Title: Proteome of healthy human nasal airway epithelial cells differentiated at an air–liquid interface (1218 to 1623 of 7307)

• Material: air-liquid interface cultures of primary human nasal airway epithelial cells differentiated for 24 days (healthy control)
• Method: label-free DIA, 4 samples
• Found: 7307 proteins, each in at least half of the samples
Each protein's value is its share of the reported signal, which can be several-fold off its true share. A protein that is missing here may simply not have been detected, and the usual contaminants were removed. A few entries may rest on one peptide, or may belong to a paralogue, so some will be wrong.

gene	description	share (ppm)
PDLIM5	PDZ and LIM domain protein 5	140
NDUFA6	NADH dehydrogenase [ubiquinone] 1 alpha subcomplex subunit 6	140
PPIL1	Peptidyl-prolyl cis-trans isomerase-like 1	140
NDUFA8	NADH dehydrogenase [ubiquinone] 1 alpha subcomplex subunit 8	140
PDXDC1	Pyridoxal-dependent decarboxylase domain-containing protein 1	140
PTPA	Serine/threonine-protein phosphatase 2A activator	140
CPD	Carboxypeptidase D	140
VTA1	Vacuolar protein sorting-associated protein VTA1 homolog	140
RABL6	Rab-like protein 6	140
GMDS	GDP-mannose 4,6 dehydratase	140
FKBP3	Peptidyl-prolyl cis-trans isomerase FKBP3	140
VPS26A	Vacuolar protein sorting-associated protein 26A	140
TARDBP	TAR DNA-binding protein 43	140
UBXN4	UBX domain-containing protein 4	140
TPD52L2	Tumor protein D54	140
DDX42	ATP-dependent RNA helicase DDX42	140
SCARB2	Lysosome membrane protein 2	140
SUB1	Activated RNA polymerase II transcriptional coactivator p15	140
MRPL38	Large ribosomal subunit protein mL38	140
UBAP2L	Ubiquitin-associated protein 2-like	140
SCAMP2	Secretory carrier-associated membrane protein 2	140
AP2A1	AP-2 complex subunit alpha-1	140
ACAT2	Acetyl-CoA acetyltransferase, cytosolic	140
MAPK3	Mitogen-activated protein kinase 3	140
SFXN3	Sideroflexin-3	140
HSPA2	Heat shock-related 70 kDa protein 2	140
RANBP1	Ran-specific GTPase-activating protein	140
NEDD8	Ubiquitin-like protein NEDD8	140
PSMD7	26S proteasome non-ATPase regulatory subunit 7	140
CCDC93	Coiled-coil domain-containing protein 93	140
SNX2	Sorting nexin-2	140
ADSL	Adenylosuccinate lyase	140
PSMD6	26S proteasome non-ATPase regulatory subunit 6	140
CD2BP2	CD2 antigen cytoplasmic tail-binding protein 2	140
LRRC59	Leucine-rich repeat-containing protein 59	140
FARSB	Phenylalanine--tRNA ligase beta subunit	140
SMARCB1	SWI/SNF-related matrix-associated actin-dependent regulator of chromatin subfamily B member 1	140
ERAP1	Endoplasmic reticulum aminopeptidase 1	140
TGM2	Protein-glutamine gamma-glutamyltransferase 2	140
HACD3	Very-long-chain (3R)-3-hydroxyacyl-CoA dehydratase 3	140
TPP1	Tripeptidyl-peptidase 1	140
SNRPD2	Small nuclear ribonucleoprotein Sm D2	140
TMED7	Transmembrane emp24 domain-containing protein 7	140
ARL3	ADP-ribosylation factor-like protein 3	140
HUWE1	E3 ubiquitin-protein ligase HUWE1	140
GARS1	Glycine--tRNA ligase	140
SRSF4	Serine/arginine-rich splicing factor 4	140
FKBP4	Peptidyl-prolyl cis-trans isomerase FKBP4	140
SLC25A6	ADP/ATP translocase 3	140
POLD1	DNA polymerase delta catalytic subunit	140
PHF5A	PHD finger-like domain-containing protein 5A	140
UFD1	Ubiquitin recognition factor in ER-associated degradation protein 1	140
SPATA18	Mitochondria-eating protein	140
STX12	Syntaxin-12	140
RAD50	DNA repair protein RAD50	140
DDX23	Probable ATP-dependent RNA helicase DDX23	140
PFKP	ATP-dependent 6-phosphofructokinase, platelet type	140
PUF60	Poly(U)-binding-splicing factor PUF60	140
DNAH6	Dynein axonemal heavy chain 6	130
TIAL1	Nucleolysin TIAR	130
SAP18	Histone deacetylase complex subunit SAP18	130
LMF2	Lipase maturation factor 2	130
ACAD9	Complex I assembly factor ACAD9, mitochondrial	130
BAD	Bcl2-associated agonist of cell death	130
OPA1	Dynamin-like GTPase OPA1, mitochondrial	130
LSM3	U6 snRNA-associated Sm-like protein LSm3	130
STAMBP	STAM-binding protein	130
RNPS1	RNA-binding protein with serine-rich domain 1	130
SARS1	Serine--tRNA ligase, cytoplasmic	130
BAIAP2L1	BAR/IMD domain-containing adapter protein 2-like 1	130
SPCS3	Signal peptidase complex subunit 3	130
ZC3H14	Zinc finger CCCH domain-containing protein 14	130
AGL	Glycogen debranching enzyme	130
UFL1	E3 UFM1-protein ligase 1	130
RBBP9	Serine hydrolase RBBP9	130
CISD1	CDGSH iron-sulfur domain-containing protein 1	130
ABLIM1	Actin-binding LIM protein 1	130
UBR4	E3 ubiquitin-protein ligase UBR4	130
PC	Pyruvate carboxylase, mitochondrial	130
STX4	Syntaxin-4	130
NDUFB5	NADH dehydrogenase [ubiquinone] 1 beta subcomplex subunit 5, mitochondrial	130
HDLBP	Vigilin	130
G3BP2	Ras GTPase-activating protein-binding protein 2	130
PDAP1	28 kDa heat- and acid-stable phosphoprotein	130
LETM1	Mitochondrial proton/calcium exchanger protein	130
NDUFV3	NADH dehydrogenase [ubiquinone] flavoprotein 3, mitochondrial	130
DCTN3	Dynactin subunit 3	130
TOLLIP	Toll-interacting protein	130
PSMD12	26S proteasome non-ATPase regulatory subunit 12	130
SUGT1	Protein SGT1 homolog	130
DNAJA2	DnaJ homolog subfamily A member 2	130
CORO1C	Coronin-1C	130
PSMD9	26S proteasome non-ATPase regulatory subunit 9	130
SPAST	Spastin	130
LHPP	Phospholysine phosphohistidine inorganic pyrophosphate phosphatase	130
UNC93B1	Protein unc-93 homolog B1	130
SYNGR2	Synaptogyrin-2	130
SCFD1	Sec1 family domain-containing protein 1	130
COX17	Cytochrome c oxidase copper chaperone	130
COQ9	Ubiquinone biosynthesis protein COQ9, mitochondrial	130
LYZ	Lysozyme C	130
EIF2S2	Eukaryotic translation initiation factor 2 subunit 2	130
GET3	ATPase GET3	130
SLC25A12	Electrogenic aspartate/glutamate antiporter SLC25A12, mitochondrial	130
FBRSL1	Fibrosin-1-like protein	130
IST1	IST1 homolog	130
FAM3D	Protein FAM3D	130
HEBP1	Heme-binding protein 1	130
AFDN	Afadin	130
ARL8A	ADP-ribosylation factor-like protein 8A	130
HIBCH	3-hydroxyisobutyryl-CoA hydrolase, mitochondrial	130
ACTR1A	Alpha-centractin	130
SRSF9	Serine/arginine-rich splicing factor 9	130
ALDOC	Fructose-bisphosphate aldolase C	130
SSR1	Translocon-associated protein subunit alpha	130
KIF13B	Kinesin-like protein KIF13B	130
TPD52	Tumor protein D52	130
ARFIP1	Arfaptin-1	130
XPO1	Exportin-1	130
EIF5	Eukaryotic translation initiation factor 5	130
ATXN2L	Ataxin-2-like protein	130
FCGBP	IgGFc-binding protein	130
BLMH	Bleomycin hydrolase	130
PPIL3	Peptidyl-prolyl cis-trans isomerase-like 3	130
CTBP1	C-terminal-binding protein 1	130
PSMB8	Proteasome subunit beta type-8	130
NME5	Nucleoside diphosphate kinase homolog 5	130
GBA1	Lysosomal acid glucosylceramidase	130
MYG1	MYG1 exonuclease	130
ZNF207	BUB3-interacting and GLEBS motif-containing protein ZNF207	130
MARCKS	Myristoylated alanine-rich C-kinase substrate	130
UTRN	Utrophin	130
AP1M2	AP-1 complex subunit mu-2	130
SUMO1	Small ubiquitin-related modifier 1	130
MAPT	Microtubule-associated protein tau	130
ISYNA1	Inositol-3-phosphate synthase 1	130
SF3A1	Splicing factor 3A subunit 1	130
LXN	Latexin	130
COX8A	Cytochrome c oxidase subunit 8A, mitochondrial	130
EMC1	ER membrane protein complex subunit 1	130
NUP35	Nucleoporin NUP35	130
PCCB	Propionyl-CoA carboxylase beta chain, mitochondrial	130
ABCB10	ATP-binding cassette sub-family B member 10, mitochondrial	130
SULT1A1	Sulfotransferase 1A1	120
STOML3	Stomatin-like protein 3	120
PDLIM4	PDZ and LIM domain protein 4	120
COPS4	COP9 signalosome complex subunit 4	120
ABCC1	Multidrug resistance-associated protein 1	120
SLC44A2	Choline transporter-like protein 2	120
TRIM16	Tripartite motif-containing protein 16	120
GNS	N-acetylglucosamine-6-sulfatase	120
CLCA4	Calcium-activated chloride channel regulator 4	120
NDUFA9	NADH dehydrogenase [ubiquinone] 1 alpha subcomplex subunit 9, mitochondrial	120
MAPK13	Mitogen-activated protein kinase 13	120
ACTBL2	Beta-actin-like protein 2	120
METAP1	Methionine aminopeptidase 1	120
ARPC1A	Actin-related protein 2/3 complex subunit 1A	120
XPNPEP1	Xaa-Pro aminopeptidase 1	120
COQ7	NADPH-dependent 3-demethoxyubiquinone 3-hydroxylase, mitochondrial	120
PAK1	Serine/threonine-protein kinase PAK 1	120
RPS6KA1	Ribosomal protein S6 kinase alpha-1	120
TIMM10	Mitochondrial import inner membrane translocase subunit Tim10	120
WDR18	WD repeat-containing protein 18	120
HNRNPH3	Heterogeneous nuclear ribonucleoprotein H3	120
PTBP3	Polypyrimidine tract-binding protein 3	120
TFRC	Transferrin receptor protein 1	120
GNA11	Guanine nucleotide-binding protein subunit alpha-11	120
SLC25A13	Electrogenic aspartate/glutamate antiporter SLC25A13, mitochondrial	120
CEACAM7	Cell adhesion molecule CEACAM7	120
AP1B1	AP-1 complex subunit beta-1	120
RPP38	Ribonuclease P protein subunit p38	120
TOM1L2	TOM1-like protein 2	120
PMPCA	Mitochondrial-processing peptidase subunit alpha	120
LRRFIP1	Leucine-rich repeat flightless-interacting protein 1	120
BAG3	BAG family molecular chaperone regulator 3	120
SLK	STE20-like serine/threonine-protein kinase	120
HSP90AB2P	Putative heat shock protein HSP 90-beta 2	120
PARP4	Protein mono-ADP-ribosyltransferase PARP4	120
CDC42BPB	Serine/threonine-protein kinase MRCK beta	120
SH3BGRL	Adapter SH3BGRL	120
TPP2	Tripeptidyl-peptidase 2	120
RBM14	RNA-binding protein 14	120
TM9SF2	Transmembrane 9 superfamily member 2	120
SRSF5	Serine/arginine-rich splicing factor 5	120
UBE2M	NEDD8-conjugating enzyme Ubc12	120
ACTG2	Actin, gamma-enteric smooth muscle	120
ARMT1	Damage-control phosphatase ARMT1	120
MPP7	MAGUK p55 subfamily member 7	120
MRPL3	Large ribosomal subunit protein uL3m	120
EMC2	ER membrane protein complex subunit 2	120
COX7A2L	Cytochrome c oxidase subunit 7A2-like, mitochondrial	120
CNIH4	Protein cornichon homolog 4	120
FAM3C	Protein FAM3C	120
MCTS1	Malignant T-cell-amplified sequence 1	120
MLEC	Malectin	120
CFB	Complement factor B	120
BLVRA	Biliverdin reductase A	120
DHCR7	7-dehydrocholesterol reductase	120
RAB11FIP1	Rab11 family-interacting protein 1	120
GNAS	Guanine nucleotide-binding protein G(s) subunit alpha isoforms XLas	120
PYM1	Partner of Y14 and mago	120
WDFY1	WD repeat and FYVE domain-containing protein 1	120
SPCS1	Signal peptidase complex subunit 1	120
UBE2I	SUMO-conjugating enzyme UBC9	120
DDX60	Probable ATP-dependent RNA helicase DDX60	120
UBLCP1	Ubiquitin-like domain-containing CTD phosphatase 1	120
TOMM34	Mitochondrial import receptor subunit TOM34	120
CYP4B1	Cytochrome P450 4B1	120
RAB5B	Ras-related protein Rab-5B	120
DERA	Deoxyribose-phosphate aldolase	120
GMPPB	Mannose-1-phosphate guanylyltransferase catalytic subunit beta	120
MRPL37	Large ribosomal subunit protein mL37	120
NIT2	Omega-amidase NIT2	120
DCDC2B	Doublecortin domain-containing protein 2B	120
DCTN1	Dynactin subunit 1	120
PDCD5	Programmed cell death protein 5	120
CGN	Cingulin	120
ABCD3	ATP-binding cassette sub-family D member 3	110
ACOT1	Acyl-coenzyme A thioesterase 1	110
PMPCB	Mitochondrial-processing peptidase subunit beta	110
NDUFA13	NADH dehydrogenase [ubiquinone] 1 alpha subcomplex subunit 13	110
ADD1	Alpha-adducin	110
LCMT2	tRNA wybutosine-synthesizing protein 4	110
EMD	Emerin	110
MTAP	S-methyl-5'-thioadenosine phosphorylase	110
CASK	Peripheral plasma membrane protein CASK	110
NCEH1	Neutral cholesterol ester hydrolase 1	110
PDHX	Pyruvate dehydrogenase protein X component, mitochondrial	110
DAP	Death-associated protein 1	110
CDK5RAP3	CDK5 regulatory subunit-associated protein 3	110
MRPL22	Large ribosomal subunit protein uL22m	110
FHL2	Four and a half LIM domains protein 2	110
DEK	Protein DEK	110
PABPC4	Polyadenylate-binding protein 4	110
CTBS	Di-N-acetylchitobiase	110
DNPEP	Aspartyl aminopeptidase	110
PLPBP	Pyridoxal phosphate homeostasis protein	110
SLC25A4	ADP/ATP translocase 1	110
ERGIC1	Endoplasmic reticulum-Golgi intermediate compartment protein 1	110
RAD23A	UV excision repair protein RAD23 homolog A	110
LYN	Tyrosine-protein kinase Lyn	110
TOMM40	Mitochondrial import receptor subunit TOM40 homolog	110
SNRPB2	U2 small nuclear ribonucleoprotein B''	110
IFT172	Intraflagellar transport protein 172 homolog	110
ATP13A1	Endoplasmic reticulum transmembrane helix translocase	110
GMPS	GMP synthase [glutamine-hydrolyzing]	110
GOLM1	Golgi membrane protein 1	110
MRPL47	Large ribosomal subunit protein uL29m	110
FUBP3	Far upstream element-binding protein 3	110
HPGD	15-hydroxyprostaglandin dehydrogenase [NAD(+)]	110
EPS8L1	Epidermal growth factor receptor kinase substrate 8-like protein 1	110
PARP1	Poly [ADP-ribose] polymerase 1	110
IDE	Insulin-degrading enzyme	110
BCAT2	Branched-chain-amino-acid aminotransferase, mitochondrial	110
PSMD13	26S proteasome non-ATPase regulatory subunit 13	110
DNAJC3	DnaJ homolog subfamily C member 3	110
TMOD3	Tropomodulin-3	110
NUMB	Protein numb homolog	110
DNAJA4	DnaJ homolog subfamily A member 4	110
DNAH9	Dynein axonemal heavy chain 9	110
PLAA	Phospholipase A-2-activating protein	110
FARSA	Phenylalanine--tRNA ligase alpha subunit	110
NDUFS6	NADH dehydrogenase [ubiquinone] iron-sulfur protein 6, mitochondrial	110
RTRAF	RNA transcription, translation and transport factor protein	110
AUH	Methylglutaconyl-CoA hydratase, mitochondrial	110
P3H2	Prolyl 3-hydroxylase 2	110
TUT4	Terminal uridylyltransferase 4	110
UBE2Z	Ubiquitin-conjugating enzyme E2 Z	110
PAPSS1	Bifunctional 3'-phosphoadenosine 5'-phosphosulfate synthase 1	110
HMGB3	High mobility group protein B3	110
ACADSB	Short/branched chain specific acyl-CoA dehydrogenase, mitochondrial	110
UCHL3	Ubiquitin carboxyl-terminal hydrolase isozyme L3	110
MRPL50	Large ribosomal subunit protein mL50	110
PRXL2A	Peroxiredoxin-like 2A	110
UQCR10	Cytochrome b-c1 complex subunit 9	110
NDUFB10	NADH dehydrogenase [ubiquinone] 1 beta subcomplex subunit 10	110
IFT88	Intraflagellar transport protein 88 homolog	110
HMGB2	High mobility group protein B2	110
PPP1CA	Serine/threonine-protein phosphatase PP1-alpha catalytic subunit	110
VAMP3	Vesicle-associated membrane protein 3	110
EDC4	Enhancer of mRNA-decapping protein 4	110
ALDH5A1	Succinate-semialdehyde dehydrogenase, mitochondrial	110
NECTIN4	Nectin-4	110
ESYT1	Extended synaptotagmin-1	110
ILVBL	2-hydroxyacyl-CoA lyase 2	110
GFM2	Ribosome-releasing factor 2, mitochondrial	110
PAICS	Bifunctional phosphoribosylaminoimidazole carboxylase/phosphoribosylaminoimidazole succinocarboxamide synthetase	110
PABPN1	Polyadenylate-binding protein 2	110
NDUFS2	NADH dehydrogenase [ubiquinone] iron-sulfur protein 2, mitochondrial	110
EHD4	EH domain-containing protein 4	110
CXADR	Coxsackievirus and adenovirus receptor	110
LSM8	U6 snRNA-associated Sm-like protein LSm8	110
ITGA6	Integrin alpha-6	110
PNN	Pinin	110
CIB1	Calcium and integrin-binding protein 1	110
DDAH1	N(G),N(G)-dimethylarginine dimethylaminohydrolase 1	110
PRODH	Proline dehydrogenase 1, mitochondrial	110
COPE	Coatomer subunit epsilon	110
ARGLU1	Arginine and glutamate-rich protein 1	110
STRBP	Spermatid perinuclear RNA-binding protein	110
FAM162A	Protein FAM162A	110
ETNK1	Ethanolamine kinase 1	110
SPINT1	Kunitz-type protease inhibitor 1	110
U2SURP	U2 snRNP-associated SURP motif-containing protein	110
COX7C	Cytochrome c oxidase subunit 7C, mitochondrial	110
ACSF3	Malonate--CoA ligase ACSF3, mitochondrial	110
CCDC6	Coiled-coil domain-containing protein 6	110
EML4	Echinoderm microtubule-associated protein-like 4	110
SRC	Proto-oncogene tyrosine-protein kinase Src	110
AK4	Adenylate kinase 4, mitochondrial	110
NEBL	Nebulette	110
ARSA	Arylsulfatase A	110
TMED4	Transmembrane emp24 domain-containing protein 4	110
RPS21	Small ribosomal subunit protein eS21	110
ACAD8	Isobutyryl-CoA dehydrogenase, mitochondrial	110
ASPH	Aspartyl/asparaginyl beta-hydroxylase	110
NUP50	Nuclear pore complex protein Nup50	110
ELOC	Elongin-C	110
PDCD10	Programmed cell death protein 10	110
NAXE	NAD(P)H-hydrate epimerase	110
CDIPT	CDP-diacylglycerol--inositol 3-phosphatidyltransferase	110
POLR2C	DNA-directed RNA polymerase II subunit RPB3	110
USP7	Ubiquitin carboxyl-terminal hydrolase 7	110
ESYT2	Extended synaptotagmin-2	110
NDUFS7	NADH dehydrogenase [ubiquinone] iron-sulfur protein 7, mitochondrial	110
H6PD	GDH/6PGL endoplasmic bifunctional protein	110
ME1	NADP-dependent malic enzyme	110
CHCHD3	MICOS complex subunit MIC19	110
CDV3	Protein CDV3 homolog	110
DDT	D-dopachrome decarboxylase	110
NDUFS5	NADH dehydrogenase [ubiquinone] iron-sulfur protein 5	110
LYPLA2	Acyl-protein thioesterase 2	100
CAPSL	Calcyphosin-like protein	100
RBM12	RNA-binding protein 12	100
NUP93	Nuclear pore complex protein Nup93	100
RO60	RNA-binding protein RO60	100
DNM1L	Dynamin-1-like protein	100
TMC5	Transmembrane channel-like protein 5	100
UGT1A6	UDP-glucuronosyltransferase 1A6	100
SAFB	Scaffold attachment factor B1	100
PPM1H	Protein phosphatase 1H	100
PRPSAP2	Phosphoribosyl pyrophosphate synthase-associated protein 2	100
NPTN	Neuroplastin	100
NDUFS8	NADH dehydrogenase [ubiquinone] iron-sulfur protein 8, mitochondrial	100
CD74	HLA class II histocompatibility antigen gamma chain	100
MICAL1	[F-actin]-monooxygenase MICAL1	100
DDX46	Probable ATP-dependent RNA helicase DDX46	100
ACAP1	Arf-GAP with coiled-coil, ANK repeat and PH domain-containing protein 1	100
RCC1	Regulator of chromosome condensation	100
FBXW9	F-box/WD repeat-containing protein 9	100
SLPI	Antileukoproteinase	100
ATP4A	Potassium-transporting ATPase alpha chain 1	100
ACSL4	Long-chain-fatty-acid--CoA ligase 4	100
PSAT1	Phosphoserine aminotransferase	100
GHITM	Growth hormone-inducible transmembrane protein	100
PTCD3	Small ribosomal subunit protein mS39	100
PSME3	Proteasome activator complex subunit 3	100
FAHD1	Oxaloacetate tautomerase FAHD1, mitochondrial	100
PLCD1	1-phosphatidylinositol 4,5-bisphosphate phosphodiesterase delta-1	100
SERPINB13	Serpin B13	100
DYNC1LI1	Cytoplasmic dynein 1 light intermediate chain 1	100
ALG11	GDP-Man:Man(3)GlcNAc(2)-PP-Dol alpha-1,2-mannosyltransferase	100
RECQL	ATP-dependent DNA helicase Q1	100
ACAA1	3-ketoacyl-CoA thiolase, peroxisomal	100
STIM2	Stromal interaction molecule 2	100
EIF3F	Eukaryotic translation initiation factor 3 subunit F	100
EHD1	EH domain-containing protein 1	100
ELOB	Elongin-B	100
SSBP1	Single-stranded DNA-binding protein, mitochondrial	100
TMEM70	Transmembrane protein 70, mitochondrial	100
SEC24A	Protein transport protein Sec24A	100
PTBP2	Polypyrimidine tract-binding protein 2	100
RTF1	RNA polymerase-associated protein RTF1 homolog	100
BAX	Apoptosis regulator BAX	100
POF1B	Protein POF1B	100
TCEA1	Transcription elongation factor A protein 1	100
TMED3	Transmembrane emp24 domain-containing protein 3	100
HSPBP1	Hsp70-binding protein 1	100
PPM1G	Protein phosphatase 1G	100
MTCH1	Mitochondrial carrier homolog 1	100
ARVCF	Splicing regulator ARVCF	100
DNAJB11	DnaJ homolog subfamily B member 11	100
PRPF3	U4/U6 small nuclear ribonucleoprotein Prp3	100
IMPA1	Inositol monophosphatase 1	100
MTDH	Protein LYRIC	100
DPM1	Dolichol-phosphate mannosyltransferase subunit 1	100
ME2	NAD-dependent malic enzyme, mitochondrial	100
MGST1	Microsomal glutathione S-transferase 1	100
RBM25	RNA-binding protein 25	100
HLA-B	HLA class I histocompatibility antigen, B alpha chain	99
IPO4	Importin-4	99
RAB3B	Ras-related protein Rab-3B	99
ANXA9	Annexin A9	99
APOOL	MICOS complex subunit MIC27	99
YES1	Tyrosine-protein kinase Yes	99
WFS1	Wolframin	99
CHORDC1	Cysteine and histidine-rich domain-containing protein 1	99
RBM3	RNA-binding protein 3	99
MTPN	Myotrophin	99
GDPD3	Lysophospholipase D GDPD3	99
CWC15	Spliceosome-associated protein CWC15 homolog	99
SBDS	Ribosome maturation protein SBDS	98
SCEL	Sciellin	98
MRPL45	Large ribosomal subunit protein mL45	98
COG4	Conserved oligomeric Golgi complex subunit 4	98
RRP12	RRP12-like protein	98